**Stool metabolites in iron-dextran-infused versus saline-infused unirradiated mice**

Mice received iron dextran by retro-orbital infusion, 50 mg of iron over two weeks, to mimic the iron overload seen in chronically transfused patients. Controls received saline, and neither group was irradiated. Stool was then profiled by reversed-phase LC-MS in positive mode. Excess iron can change the composition and metabolism of the gut microbiota.

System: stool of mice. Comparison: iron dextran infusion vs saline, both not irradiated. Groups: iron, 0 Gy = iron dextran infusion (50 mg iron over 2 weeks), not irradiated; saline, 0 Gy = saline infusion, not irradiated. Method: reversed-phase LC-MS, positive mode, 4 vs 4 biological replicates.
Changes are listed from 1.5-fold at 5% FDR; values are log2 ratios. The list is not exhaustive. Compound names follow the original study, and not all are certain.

Of 65 compounds tested, none was higher and 1 lower in “iron, 0 Gy” than in “saline, 0 Gy”.

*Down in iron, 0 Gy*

| molecule | log2 fold change | replicates agreeing |
| --- | --- | --- |
| Indolepyruvic acid | -1.6 | 4/4 |

Indolepyruvic acid is lower. It is an intermediate in the conversion of tryptophan to indole compounds, which gut bacteria carry out.